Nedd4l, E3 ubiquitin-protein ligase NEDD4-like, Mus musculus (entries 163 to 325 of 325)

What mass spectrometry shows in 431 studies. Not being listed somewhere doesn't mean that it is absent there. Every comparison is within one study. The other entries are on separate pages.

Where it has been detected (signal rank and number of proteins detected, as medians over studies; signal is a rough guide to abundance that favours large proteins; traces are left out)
* spleen  #4000 of 8100 (7 studies, 3400 to 6000)
* muscle stem cells  #3800 of 6900 (1 study)
* spermatocytes  #3800 of 7000 (1 study)
* left ventricle  #3200 of 4900 (3 studies, 2400 to 3500)
* B cells  #3800 of 6800 (2 studies)
* cardiac outflow tract  #3700 of 6200 (1 study)
* small intestine epithelium  #3300 of 4900 (1 study)
* diaphragm  #3600 of 6100 (1 study)
* immortalized bone marrow-derived macrophages  #3500 of 5700 (2 studies, 3200 to 3900)
* cortical astrocytes  #3800 of 6500 (1 study)
* left atrium  #3500 of 5500 (1 study)
* right atrium  #3500 of 5500 (1 study)
* MutuDC cells  #3800 of 6400 (1 study)
* spinal cord macrophages  #4300 of 8400 (1 study)
* blood progenitor cells  #4500 of 8300 (1 study)
* pluripotent stem cells  #4100 of 7000 (1 study)
* cultured microglia  #4200 of 7000 (1 study)
* cytotoxic T cells  #4000 of 6600 (1 study)
* intestinal epithelial cells  #4300 of 7300 (1 study)
* CD8+ T cells  #4100 of 6800 (6 studies, 2200 to 4300)
* somites  #4500 of 7800 (1 study)
* BMA3.1A7 cells  #3900 of 5500 (1 study)
* CD4+ T cells  #4800 of 7400 (2 studies, 4700 to 4900)
* posterior presomitic mesoderm  #5000 of 7400 (1 study)
* anterior presomitic mesoderm  #5100 of 7500 (1 study)
* ovary  #5400 of 7900 (1 study)
* MIN6 cells  #5700 of 8300 (1 study)

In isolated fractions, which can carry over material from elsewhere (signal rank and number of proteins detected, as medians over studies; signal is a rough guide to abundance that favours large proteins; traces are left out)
* brain endothelial cells, extracellular vesicles  #180 of 4900 (1 study)
* B16-F1R2 cells, extracellular vesicles  #130 of 1500 (1 study)
* B16-F10 cells, extracellular vesicles  #180 of 1500 (1 study)
* B16-F1 cells, extracellular vesicles  #200 of 1500 (1 study)
* lung, extracellular vesicles  #300 of 2600 (1 study)
* mesothelial cells, cytosol  #390 of 4200 (1 study)
* cerebral cortex, synaptoneurosomes  #680 of 8600 (1 study)
* embryonic stem cells, cell surface  #270 of 1000 (1 study)
* SCLC cells, extracellular vesicles  #480 of 2300 (1 study)
* striatum synaptosomes, synaptosomes  #570 of 2500 (1 study)
* brain, synaptic vesicles  #840 of 3100 (1 study)
* striatum, synaptic membranes  #820 of 3000 (1 study)
* iKras PDAC cells, RNA-bound proteins (OOPS interface)  #780 of 2600 (1 study)
* embryonic stem cells, nucleus  #1000 of 4200 (1 study)
* hepatic stellate cells, cytosol  #870 of 3100 (1 study)
* hippocampus, cytosol  #1500 of 7800 (1 study)
* hippocampus, synaptosomes  #1500 of 8100 (1 study)
* striatum, synaptosomes  #1500 of 7800 (1 study)
* embryonic fibroblasts, membranes  #1100 of 3700 (1 study)
* gastrocnemius muscle, soluble fraction  #1200 of 4300 (1 study)
* cerebral cortex, cytosol  #1600 of 8200 (1 study)
* mesothelial cells, membranes  #1500 of 6000 (1 study)
* cerebral cortex, synaptosomes  #1900 of 8100 (1 study)
* C2C12 cells, cytoplasm  #2000 of 6900 (1 study)
* bone marrow, cytoplasm  #2400 of 8000 (1 study)

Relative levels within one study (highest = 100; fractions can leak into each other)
* blastocyst 100, morula 39, 8-cell embryo 17, late 1-cell embryo 6, down to 4-cell embryo 3
* brain 100, kidney 69, liver 39
* brain 100, lung 78, small intestine 73, stomach 68, down to liver 36
* sciatic nerve 100, dorsal root ganglion 79, dorsal spinal cord 55, paw skin 8
* fractions of neural stem cells: cytosol 100, whole 65, nucleus 20
* fractions of 4T1 cells: small extracellular vesicles 100, blebbisomes 8, motile vesicles 5, large extracellular vesicles 4, down to 2800 g pellet 2

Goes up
* mouse oocytes and preimplantation embryos | 8-cell embryo vs 4-cell embryo | 5.6-fold (n=3)
* splenic CD23+ B cells from mice, purified and stimulated in vitro | TLR9 ligand added vs none, in wild-type B cells stimulated with anti-IgM and anti-CD40 | 1.6-fold (n=4)
* splenic CD23+ B cells from mice, purified and stimulated in vitro | TLR9 ligand added vs none, in Rock1 knockout B cells stimulated with anti-IgM and anti-CD40 | 1.8-fold (n=4)
* blastocysts from C57BL/6J female x PWK/PhJ male mice, cultured in vitro from 8-cell embryos vs full-grown oocytes of C57BL/6J female mice | blastocyst vs full-grown oocyte | quantified only in Blastocyst (n=2)
* sorted CD45-intermediate B220-intermediate IgM-negative pro- and pre-B cell precursors from bone marrow of mice | leukemia with heterozygous mutant IL7R vs control pro/pre-B cells | 2-fold (n=3)
* interscapular brown adipose tissue of mice | high-fat diet vs normal chow diet | 1.4-fold (n=4)
* mouse E14Tg2a embryonic stem cells | epiblast-like stem cells (72 h) vs 2iL ground state | 1.6-fold (n=3)
* mouse E14Tg2a embryonic stem cells | 2iL to serum/LIF for 1 day vs 2iL | 1.9-fold (n=3)
* mouse embryonic stem cell-derived gastruloids | 120 h vs 0 h | 1.5-fold (n=3)
* cytoplasmic fraction of livers from 3-month-old C57BL/6 mice | hepatocyte-specific Atg7 knockout vs control | 3.1-fold
* cytoplasmic fraction of livers from 3-month-old C57BL/6 mice | hepatocyte Atg7 knockout with p62 S351A vs control | 4.8-fold
* liver of adult male CD2F1 mice | C26 tumour-bearing cachexia vs PBS control, both vehicle-treated | 1.9-fold (n=4)
* liver of mice | partial hepatectomy vs control | 1.6-fold (n=7)
* cultured primary mouse mast cells | IL-4 and IL-33 vs untreated | 1.6-fold (n=4)
* matrix vesicles isolated from extracellular matrix of MC3T3-E1 mouse osteoblast cultures | day 21 vs day 7 of osteogenic differentiation | 2.1-fold (n=3)
* mouse embryonic fibroblast (MEF) cells | osmotic stress (sucrose 450 mosm/L, 24 h) vs control medium, both mock transfected | 2.7-fold (n=5)
* mouse embryonic fibroblast (MEF) cells | osmotic stress (sucrose 450 mosm/L, 24 h) vs control medium, both Bpgm knockdown | 3.1-fold (n=5)
* mouse oocytes and preimplantation embryos | morula vs 8-cell embryo | 2.2-fold (n=3)
* mouse NIH-3T3 fibroblasts | valinomycin with oleic acid vs valinomycin alone | quantified only in Valinomycin + oleic acid (n=3)
* primary hepatocytes isolated from liver of adult male C57BL/6NTac mice and 2D-cultured vs liver of adult male C57BL/6NTac mice | 24 h 2D culture of primary hepatocytes vs whole liver | 2.5-fold (n=8)
* spleen of C57BL/6J mice | 4 weeks vs 1 week of age | 1.6-fold (n=10)
* subcutaneous white adipose tissue of adult male C57BL/6 mice | high-fat diet vs control diet | 1.7-fold (n=6)
* subcutaneous white adipose tissue of adult male C57BL/6 mice | high-fat diet in low responders vs control diet | 1.8-fold (n=5)
* testis of six-week-old male C57 mice | NHWD870 (4 mg/kg, 3 weeks) vs untreated | 1.5-fold (n=3)

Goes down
* secreted proteins in concentrated culture supernatant of mouse 9091 pancreatic cancer cells | trametinib plus nintedanib (3 days) vs untreated | 1.8-fold (n=3)
* secreted proteins in concentrated culture supernatant of mouse 9091 pancreatic cancer cells | trametinib plus nintedanib (7 days) vs untreated | 1.7-fold (n=3)
* primary B cells from mouse lymph nodes, activated in culture | LPS + IL-4 stimulation vs naive | 2.2-fold (n=3)
* primary B cells from mouse lymph nodes | activated vs naive | 2-fold (n=3)
* B cells purified from lymph nodes of adult C57BL/6 mice | anti-IgM (40 h) vs naive | 4.3-fold (n=3)
* B cells purified from lymph nodes of adult C57BL/6 mice | anti-IgM + anti-CD40 (40 h) vs naive | 2.8-fold (n=3)
* B cells purified from lymph nodes of adult C57BL/6 mice | anti-IgM + anti-CD40 + IL-4 (40 h) vs naive | 4.5-fold (n=3)
* B cells purified from lymph nodes of adult C57BL/6 mice | anti-IgM + IL-4 (40 h) vs naive | 3.3-fold (n=3)
* CD8+ T cells from wild-type mice | CD3/CD28 stimulation for 48 h vs not stimulated, Foxk1 knockout | 2-fold (n=4)
* EpCAM+ colonic epithelial cells sorted from distal colon of C57BL/6 mice | wild-type C. rodentium-attached cells (6 dpi) vs uninfected | 2.5-fold (n=3)
* EpCAM+ colonic epithelial cells sorted from distal colon of C57BL/6 mice | CRM12 C. rodentium-attached cells (6 dpi) vs uninfected | 2.1-fold (n=3)
* medium conditioned for 24 h by gonadal white adipose tissue adipocytes from high-fat-diet-fed mice | medium from Atg7 knockout adipocytes vs medium from wild type adipocytes, both on high-fat diet | 1.6-fold (n=4)
* cultured mouse keratinocytes co-cultured with dermal fibroblasts | Foxn1 overexpression vs GFP control, both in normoxia | 1.7-fold
* Lin-negative leukemia stem cells sorted from spleens of leukemic mice | Slc6a6 (TauT) knockout vs wild type | 1.7-fold (n=5)
* allograft tumors of mouse melanoma cells grown in C57BL/6 mice | Ndufs4 knockout vs non-targeting control | 1.4-fold (n=4)
* neocortex lysate of CD-1 mice | P0 vs E17 | 1.5-fold (n=3)
* mouse NIH/3T3 fibroblasts | cycloheximide vs control | 2.2-fold (n=4)
* sorted male germ cells from mouse testis | zygotene vs leptotene spermatocytes | 3.5-fold (n=3)

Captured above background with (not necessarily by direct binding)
* anti-PKA phospho-substrate (RRXS/T) pull-downs from wild-type mouse brain | PKA phospho-substrate antibody pull-down vs IgG control | quantified only in PKA substrate IP (n=4)
* anti-KLF5 and control IgG immunoprecipitations from mouse E14 embryonic stem cells | KLF5 antibody pull-down vs IgG control | quantified only in ESC KLF5 (n=3)
* biotinylated proteins captured from hippocampal CA1 pyramidal neurons of mice | PSD95 intrabody-TurboID vs control TurboID, wild-type mice, 1 month | 4.1-fold (n=4)
* biotinylated proteins captured from hippocampal CA1 pyramidal neurons of mice | PSD95 intrabody-TurboID vs control TurboID, AppNL-G-F mice, 1 month | 3.3-fold (n=4)
* biotinylated proteins captured from hippocampal CA1 of mice | PSD95-TurboID in stratum oriens vs control TurboID | 5.7-fold (n=4)
* biotinylated proteins captured from hippocampal CA1 of mice | PSD95-TurboID in stratum radiatum vs control TurboID | 8.3-fold (n=4)
* biotinylated proteins captured from hippocampal CA1 pyramidal neurons of mice | PSD95 intrabody-TurboID vs control TurboID | 2.9-fold (n=4)
* anti-GFP pull-downs from mouse mCCD cortical collecting duct cells | Nedd4-2-GFP pull-down vs GFP alone, both treated with MG132 and chloroquine for 4 h | 3300-fold (n=3)
* anti-FLAG pull-downs from conditionally immortalized mouse podocytes (hsMPs) expressing 3XFLAG-tagged protein | 3XFLAG-YAP pull-down vs 3XFLAG-Ruby pull-down | quantified only in YAP bait (n=5)
* sciatic nerve axoplasm of mice, pulled down with biotinylated RNA | B2 SINE 5' fragment RNA pull-down vs biotin-only pull-down | 3.2-fold (n=3)
* sciatic nerve axoplasm of mice, pulled down with biotinylated RNA | B2 SINE 3' fragment RNA pull-down vs biotin-only pull-down | 2.7-fold (n=3)
* streptavidin pull-downs from somatosensory cortex of Tlx3-Cre mice (layer 5 IT neurons) | PSD-targeted TurboID vs no TurboID | 2.2-fold (n=2)

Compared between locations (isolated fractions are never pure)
* extracellular vesicles from mouse 4T1 breast cancer cells | MoVes vs small EVs | 16-fold lower (n=3)
* Mus musculus | brain capillary fraction vs whole brain lysate | 1.6-fold higher (n=4)
* Mus musculus | isolated brain endothelial cells vs full brain tissue | 1.6-fold lower (n=4)
* FACS-sorted cells from mouse embryonic stem cell-derived gastruloids | RFP-positive vs reporter-negative cells | 1.6-fold lower (n=3)
* Mus musculus | kidney vs brain | 1.5-fold lower (n=2)
* Mus musculus nuclear extract | kidney vs liver, ZT4 | 5.1-fold higher (n=3)
* Mus musculus nuclear extract | kidney vs liver, ZT7 | 1.6-fold higher (n=3)
* Mus musculus nuclear extract | kidney vs liver, ZT10 | 2.8-fold higher (n=3)
* Mus musculus | liver vs brain | 1.4-fold lower (n=2)
* Mus musculus | liver vs brain | 2.6-fold lower (n=2)
* Mus musculus nuclear extract | lung vs liver, ZT7 | 3.1-fold higher (n=3)
* Mus musculus nuclear extract | lung vs liver, ZT10 | 5.3-fold higher (n=3)
* mouse neural stem cells | nucleus vs whole cell input | 3.1-fold lower (n=4)
* mouse neural stem cells | nucleus vs cytosol | 5-fold lower (n=4)
* Mus musculus T-cell blasts | TIS vs parental cell lysate | 4.2-fold higher (n=3)
* Mus musculus T-cell blasts | exosomes vs parental cell lysate | 24-fold higher (n=3)
* Mus musculus T-cell blasts | TIS vs parental cell lysate | 5.4-fold higher (n=3)
* Mus musculus T-cell blasts | exosomes vs parental cell lysate | 4.8-fold higher (n=3)

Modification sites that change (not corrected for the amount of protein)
* S332 phosphorylation (Q8CFI0): mouse mammary tumour cells with a conditional p38a (Mapk14) allele, SILAC-labelled cultures, phosphopeptide-enriched | p38a deletion (4-hydroxytamoxifen) vs ethanol vehicle | 1.9-fold higher (n=7)
* S371 phosphorylation (Q8CFI0): mouse NMuMG mammary epithelial cells stably expressing the indicated construct | full-length Fgfr2 overexpression vs GFP | 2-fold higher (n=4)
* S371 phosphorylation (Q8CFI0): mouse NMuMG mammary epithelial cells stably expressing the indicated construct | Fgfr2 lacking exon 18 overexpression vs GFP | 2.1-fold higher (n=4)
* S477 phosphorylation (Q8CFI0): mouse 3T3-L1 adipocytes differentiated in culture | dexamethasone vs untreated, both insulin-stimulated | 2.3-fold lower (n=4)
* S477 phosphorylation (Q8CFI0): mouse 3T3-L1 adipocytes differentiated in culture | TNF vs untreated, both insulin-stimulated | 1.5-fold lower (n=4)
* S477 phosphorylation (Q8CFI0): mouse 3T3-L1 adipocytes differentiated in culture | dexamethasone vs untreated, both unstimulated | 2.4-fold lower (n=4)
* S477 phosphorylation (Q8CFI0): cultured hippocampal neurons from mouse embryos (DIV21) | high KCl (56 mM, 5 min) vs low KCl (5.6 mM, 5 min) | 1.5-fold lower (n=4)
* S477 phosphorylation (Q8CFI0): liver of mice | long-acting glucagon analogue vs vehicle, chow diet | 1.9-fold higher (n=4)
* S477 phosphorylation (Q8CFI0): quiescent primary lung fibroblasts from mice, grown to confluence in culture | 450 mOsm/l medium vs 350 mOsm/l control, both at 37 °C | 1.5-fold higher (n=2)
* S477 phosphorylation (Q8CFI0): mouse NIH3T3 cell clones stably expressing human Erk1 | BVD-523 vs no inhibitor, Erk1 R84S, day 3 | 2.8-fold lower (n=3)
* S477 and/or S493 phosphorylation (Q8CFI0): brain (anterior left hemisphere) of mice | P301S (PS19) tauopathy model vs wild type | 1.7-fold higher (n=4)
* S493 phosphorylation (Q8CFI0): Erk1-knockout, Erk2-null mouse embryonic stem cells expressing analogue-sensitive Erk2 Q103A and inducible cRAF-ErT2 | 4OHT induction of cRAF-ErT2 (2 h) vs non-induced, both with DMSO | 1.8-fold higher (n=3)
* S504 phosphorylation (Q8CFI0): mouse 3T3-L1 adipocytes differentiated in culture | dexamethasone vs untreated, both insulin-stimulated | 2.4-fold lower (n=4)
* S504 phosphorylation (Q8CFI0): mouse Ba/F3 pro-B cells expressing JAK2 | EPO vs untreated, wild-type JAK2 | 1.8-fold lower (n=4)
* S504 phosphorylation (Q8CFI0): mouse Ba/F3 pro-B cells expressing JAK2 | ruxolitinib and EPO vs EPO alone, wild-type JAK2 | 2.1-fold higher (n=4)
* S504 phosphorylation (Q8CFI0): mouse NMuMG mammary epithelial cells stably expressing the indicated construct | full-length Fgfr2 overexpression vs GFP | 1.9-fold higher (n=4)
* S508 phosphorylation (Q8CFI0): mouse Ba/F3 pro-B cells expressing JAK2 | EPO vs untreated, wild-type JAK2 | 2.3-fold lower (n=4)
* S508 phosphorylation (Q8CFI0): mouse Ba/F3 pro-B cells expressing JAK2 | ruxolitinib and EPO vs EPO alone, wild-type JAK2 | 2.6-fold higher (n=4)
* S508 phosphorylation (Q8CFI0): mouse embryonic stem cells (E14TG2a) differentiated towards epiblast-like cells | 24 h of epiblast-like cell induction vs untreated | 3.7-fold higher (n=4)
* S508 and/or S512 phosphorylation (Q8CFI0): mouse 3T3-L1 adipocytes differentiated in culture | LY2090314 (100 nM, 20 min) vs DMSO | quantified only in DMSO control (n=4)
* S508 and/or S516 phosphorylation (Q8CFI0): quiescent primary lung fibroblasts from mice, grown to confluence in culture | 32 °C vs 37 °C, both in 350 mOsm/l medium | 1.4-fold higher (n=2)
* S512 phosphorylation (Q8CFI0): mouse Ba/F3 pro-B cells expressing JAK2 | EPO vs untreated, wild-type JAK2 | 2.3-fold lower (n=4)
* S512 phosphorylation (Q8CFI0): mouse Ba/F3 pro-B cells expressing JAK2 | ruxolitinib and EPO vs EPO alone, wild-type JAK2 | 2.8-fold higher (n=4)
* S512 phosphorylation (Q8CFI0): mouse Ba/F3 pro-B cells expressing JAK2 V617F | Ybx1 shRNA knockdown vs non-targeting shRNA | 2-fold higher (n=4)
* S512 phosphorylation (Q8CFI0): quiescent primary lung fibroblasts from mice, grown to confluence in culture | 32 °C vs 37 °C, both in 350 mOsm/l medium | 1.9-fold higher (n=2)
* S512 phosphorylation (Q8CFI0): mouse NIH3T3 cell clones stably expressing human Erk1 | BVD-523 vs no inhibitor, Erk1 R84S, day 3 | 4.5-fold lower (n=3)
* S516 phosphorylation (Q8CFI0): mouse Ba/F3 pro-B cells expressing JAK2 | EPO vs untreated, wild-type JAK2 | 4.6-fold lower (n=4)
* S516 phosphorylation (Q8CFI0): mouse Ba/F3 pro-B cells expressing JAK2 | ruxolitinib and EPO vs EPO alone, wild-type JAK2 | 4.4-fold higher (n=4)
* S516 phosphorylation (Q8CFI0): mouse embryonic stem cells (E14TG2a) differentiated towards epiblast-like cells | 30 min of epiblast-like cell induction vs untreated | 5.3-fold lower (n=4)
* S516 phosphorylation (Q8CFI0): mouse embryonic stem cells (E14TG2a) differentiated towards epiblast-like cells | 72 h of epiblast-like cell induction vs untreated | 5.1-fold lower (n=4)
* T331 phosphorylation (Q8CFI0): cultured hippocampal neurons from mouse embryos (DIV21) | high KCl (56 mM, 5 min) vs low KCl (5.6 mM, 5 min) | 1.5-fold lower (n=4)
* T331 phosphorylation (Q8CFI0): hippocampus of adult male C57BL/6N mice | pilocarpine-induced status epilepticus vs mock treatment, both 24 h after, diazepam given to both | 1.4-fold higher (n=4)
* T331 phosphorylation (Q8CFI0): mouse mammary tumour cells with a conditional p38a (Mapk14) allele, SILAC-labelled cultures, phosphopeptide-enriched | p38a deletion (4-hydroxytamoxifen) vs ethanol vehicle | 1.8-fold higher (n=7)